## Sult1a1 (Sulfotransferase 1A1), Mus musculus [P52840]

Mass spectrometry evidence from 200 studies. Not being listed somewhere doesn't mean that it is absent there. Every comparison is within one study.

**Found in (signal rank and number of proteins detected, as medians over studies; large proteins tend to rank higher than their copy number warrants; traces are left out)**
* cecum	rank 130 of 4200 (1 study)
* proximal colon	rank 220 of 5900 (1 study)
* large intestine	rank 260 of 7300 (1 study)
* distal colon	rank 380 of 6000 (1 study)
* liver	rank 370 of 4500 (93 studies, middle half 220 to 510)
* intestinal epithelial cells	rank 640 of 7300 (1 study)
* primary hepatocytes	rank 820 of 4900 (2 studies, 610 to 1000)
* colon epithelial cells	rank 910 of 5800 (4 studies, 370 to 1700)
* subcutaneous adipose tissue	rank 950 of 6200 (2 studies, 430 to 1500)
* gonadal adipose tissue	rank 1000 of 6400 (1 study)
* colon	rank 800 of 3300 (12 studies, middle half 530 to 850)
* intestinal crypts	rank 890 of 4100 (1 study)
* subcutaneous white adipose tissue	rank 1100 of 6100 (3 studies, 730 to 1100)
* hepatocytes	rank 1100 of 5300 (4 studies, 490 to 2000)
* intestinal dendritic cells	rank 360 of 580 (1 study)
* adipose tissue	rank 1200 of 6500 (1 study)
* gonadal white adipocytes	rank 1400 of 7600 (1 study)
* calvaria	rank 1100 of 4600 (1 study)
* sciatic nerve	rank 1400 of 6400 (5 studies, 450 to 3500)
* intestine	rank 1500 of 8000 (1 study)
* tendon	rank 1000 of 3600 (1 study)
* visceral adipose tissue	rank 1400 of 6300 (2 studies, 750 to 2000)
* colon absorptive progenitor cells	rank 740 of 1600 (1 study)
* colon crypt stem cells	rank 750 of 1600 (1 study)
* blood myeloid cells	rank 1500 of 6000 (1 study)
* epididymal white adipose tissue	rank 1400 of 4800 (5 studies, 860 to 1800)
* colon enterocytes	rank 860 of 1500 (1 study)
* colonic mucus	rank 870 of 1500 (1 study)
* peritoneal macrophages	rank 2400 of 6800 (1 study)
* brown adipose tissue	rank 2200 of 5300 (7 studies, 1200 to 2600)
* lung	rank 2600 of 6800 (8 studies, middle half 2500 to 2900)
* soleus muscle	rank 2200 of 4600 (4 studies, 1500 to 2700)
* rectus femoris muscle	rank 1700 of 2700 (1 study)
* skeletal muscle	rank 2300 of 4600 (5 studies, 2200 to 3300)
* alveolar type 2 cells	rank 2100 of 3700 (1 study)
* circle of Willis	rank 2200 of 4000 (1 study)
* quadriceps muscle	rank 2500 of 4700 (2 studies, 1900 to 3000)
* muscle	rank 2200 of 3500 (1 study)
* colon (Mus musculus with Citrobacter rodentium)	rank 2600 of 4700 (1 study)
* astrocytes	rank 3000 of 6200 (1 study)
* cerebellum	rank 3000 of 6000 (1 study)
* heart	rank 3000 of 5900 (7 studies, 2500 to 4200)
* bone marrow	rank 3600 of 7600 (2 studies, 3100 to 4100)
* gastrocnemius muscle	rank 2700 of 4100 (3 studies, 1700 to 3000)
* pancreas	rank 3700 of 7400 (2 studies, 3500 to 3800)
* glomeruli	rank 4200 of 9700 (1 study)
* hippocampus	rank 3600 of 6900 (2 studies, 3400 to 3900)
* microglia	rank 3500 of 6300 (7 studies, 2200 to 4000)
* colon epithelium (Mus musculus with Citrobacter rodentium)	rank 3500 of 6300 (1 study)
* thoracic aorta	rank 4100 of 7900 (1 study)
* kidney	rank 4000 of 6600 (5 studies, 2800 to 5100)
* cardiomyocytes	rank 3700 of 5500 (1 study)
* pelvis	rank 3900 of 6100 (1 study)
* testis	rank 4700 of 8400 (3 studies, 2300 to 5400)
* forearm bone	rank 4100 of 6400 (1 study)
* brain endothelial cells	rank 4800 of 7200 (1 study)
* spleen	rank 5200 of 8300 (3 studies, 4000 to 5500)
* mammary xenograft tumor (Homo sapiens with Mus musculus)	rank 5400 of 8300 (1 study)
* kidney glomerulus	rank 6100 of 8800 (1 study)

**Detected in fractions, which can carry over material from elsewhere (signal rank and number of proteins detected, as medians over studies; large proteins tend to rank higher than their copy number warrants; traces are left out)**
* liver, nuclear extract	rank 53 of 6500 (1 study)
* liver, cytoplasm	rank 160 of 6600 (1 study)
* liver, extracellular matrix	rank 190 of 2800 (1 study)
* liver, pericentric heterochromatin	rank 190 of 2100 (1 study)
* cultured cancer cell lines, extracellular vesicles	rank 200 of 1400 (1 study)
* liver, nucleus	rank 320 of 2800 (1 study)
* blood plasma, extracellular vesicles	rank 260 of 1500 (1 study)
* liver, membranes	rank 460 of 3500 (1 study)
* liver, post-nuclear supernatant	rank 510 of 3800 (1 study)
* kidney, nuclear extract	rank 1900 of 7200 (1 study)

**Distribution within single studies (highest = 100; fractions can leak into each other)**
* tendon 100, muscle-tendon junction 12, skeletal muscle 12
* microglia 100, cultured microglia 13
* liver 100, brain 7, kidney 6
* large intestine 100, liver 52, gonadal adipose tissue 25, subcutaneous white adipose tissue 23, down to brain 2
* sciatic nerve 100, dorsal root ganglion 37, paw skin 34

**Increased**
* tibial bone marrow of adult male C57BL/6JCrl mice; adenine-induced chronic kidney disease vs control diet, both vehicle-treated: 2.3-fold (n=5)
* bone marrow-derived macrophages differentiated in vitro with M-CSF from C57BL/6J mice; LPS plus dexamethasone vs LPS alone (24 h): 12-fold (n=4)
* forepaws of mice; RDEB vs wild type, 10 weeks old: 3.8-fold (n=3)
* gastrocnemius muscle of adult male mice; COX10 knockout vs wild type: quantified only in COX10 knockout (n=3)
* kidney of adult male C57Bl6 mice; 30% caloric restriction vs ad libitum feeding, both with vehicle: 2-fold (n=5)
* kidney of C57BL/6J mice; 4 weeks vs 1 week of age: 2.5-fold (n=10)
* kidney of adult male C57BL/6 mice; sepsis-associated acute kidney injury vs sepsis without kidney injury, both 24 h after LPS: 2.7-fold (n=6)
* liver of C57BL/6N-background mice; Apc/Smad4 intestinal cancer cachexia vs wild-type littermates, males: 1.6-fold (n=2)
* liver of BALB/c nude mice; SEKI melanoma xenograft cachexia vs tumour-free controls, females: 1.3-fold (n=2)
* liver of BALB/c nude mice; SEKI melanoma xenograft cachexia vs tumour-free controls, males: 1.8-fold (n=2)
* liver of male C57BL/6 mice; NPLC0393 vs no NPLC0393, both with CCl4: 1.8-fold (n=3)
* liver tissue of adult male C57BL/6N mice on a high-fat diet vs liver tissue of adult male C57BL/6N mice on a chow diet; high-fat diet vs chow diet, both vehicle-treated: 1.5-fold (n=3)
* liver of adult male CD2F1 mice; C26 tumour-bearing cachexia vs PBS control, both vehicle-treated: 2.2-fold (n=4)
* liver of mice; long-acting glucagon analogue vs vehicle, chow diet: 2.6-fold (n=4)
* liver of mice; long-acting glucagon analogue vs vehicle, wild type on high-fat diet: 2.6-fold (n=4)
* primary hepatocytes isolated from liver of adult male C57BL/6NTac mice and 2D-cultured vs liver of adult male C57BL/6NTac mice; 24 h 2D culture of primary hepatocytes vs whole liver: 3.6-fold (n=8)
* spleen of C57BL/6J mice; 4 weeks vs 1 week of age: 1.8-fold (n=10)

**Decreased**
* colon of adult C57BL/6 mice; DSS-induced colitis vs healthy control: 1.7-fold (n=2)
* decellularized extracellular matrix of colon from mice; DSS colitis day 10 vs healthy: 3-fold (n=5)
* isolated colonic epithelial cells of mice; epithelial Dhps deletion vs floxed control, both infected with Citrobacter rodentium: 13-fold (n=3)
* EpCAM+ colonic epithelial cells sorted from distal colon of C57BL/6 mice; wild-type C. rodentium-attached cells (6 dpi) vs uninfected: 3.9-fold (n=3)
* EpCAM+ colonic epithelial cells sorted from distal colon of C57BL/6 mice; CRM12 C. rodentium-attached cells (6 dpi) vs uninfected: 2.9-fold (n=3)
* epididymal visceral white adipose tissue of mice; 4 weeks high-fat diet then 4 weeks chow vs 8 weeks regular chow: 27-fold (n=5)
* medium conditioned for 24 h by gonadal white adipose tissue adipocytes from high-fat-diet-fed mice; medium from Atg7 knockout adipocytes vs medium from wild type adipocytes, both on high-fat diet: 4.9-fold (n=4)
* intestinal crypts from 100-day-old Apc+/Min mice; Stard7 intestinal epithelial knockout vs Stard7 floxed control, in Apc+/Min mice: 2.3-fold (n=5)
* intestinal epithelial cells isolated from the colon of mice; wild-type Citrobacter rodentium infection vs uninfected: 1.8-fold (n=2)
* liver of male C57BL/6 mice; CCl4 vs olive oil control: 1.3-fold (n=3)
* liver of adult Nr3c1 fl/fl mice; hepatocyte GR knockout vs GFP control, fed at zeitgeber time 18: 1.6-fold (n=6)
* livers of adult female mice after 24 h fasting; hepatocyte Tsc1 knockout vs wild type: 1.6-fold (n=4)
* livers of adult female mice after 24 h fasting; hepatocyte Tsc1 knockout with RagA GTP vs wild type: 3-fold (n=4)
* liver of adult mice; ACE2 knockout vs wild type: 1.4-fold (n=4)
* liver of mice; with gut microbiota vs germ-free, both fed echium oil diet: 1.6-fold (n=5)
* lung of adult C57BL/6J mice; Adh5 knockout vs wild type, both bleomycin-treated: 1.3-fold (n=3)
* CD11b-positive microglia isolated from cerebrum of mice; APP NL-G-F knock-in vs wild type, 12 months old: 2.9-fold (n=3)
* proximal colon of mice; treated vs untreated: 2-fold (n=8)
* sciatic nerve of 4-week-old male mice; spared nerve injury vs sham surgery, 14 days after: 1.8-fold (n=6)
* subcutaneous white adipose tissue of male C57BL/6J mice; cold (5 °C) vs thermoneutral (30 °C), 3 weeks: 1.6-fold (n=5)
* visceral white adipose tissue of adult male C57BL/6 mice; high-fat diet vs control diet: 1.9-fold (n=6)

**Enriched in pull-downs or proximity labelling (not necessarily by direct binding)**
* ChIP pull-downs of crosslinked chromatin from mouse liver; TRF2 ChIP vs IgG ChIP: 5.3-fold (n=4)
* anti-human alpha-1 antitrypsin immunoprecipitates from livers of male C57BL/6J mice; anti-Z-AAT immunoprecipitation in PiZ mice vs in wild-type mice: 2.1-fold (n=4)

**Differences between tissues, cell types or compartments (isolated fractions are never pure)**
* Mus musculus; distal vs proximal colon epithelium: 1.9-fold lower (n=4)
* Mus musculus nuclear extract; kidney vs liver, ZT4: 46-fold lower (n=3)
* Mus musculus nuclear extract; kidney vs liver, ZT7: 74-fold lower (n=3)
* Mus musculus nuclear extract; kidney vs liver, ZT10: 91-fold lower (n=3)
* hepatocytes sorted by CD73 and E-cadherin from mouse liver; lobule layer 8 vs lobule layer 1: 1.6-fold higher (n=5)
* Mus musculus; liver vs brain: 15-fold higher (n=2)
* Mus musculus membranes; lung vs liver: 150-fold lower (n=3)
* Mus musculus nuclear extract; lung vs liver, ZT7: 48-fold lower (n=3)
* Mus musculus nuclear extract; lung vs liver, ZT10: 100-fold lower (n=3)
* soleus muscle of mice, dissected into parts; tendon vs central muscle: 6.8-fold higher (n=4)
* soleus muscle of mice, dissected into parts; tendon vs muscle-tendon junction: 6.2-fold higher (n=4)

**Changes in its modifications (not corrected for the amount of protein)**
* S224 phosphorylation (P52840): liver of mice; long-acting glucagon analogue vs vehicle, chow diet: 4-fold higher (n=4)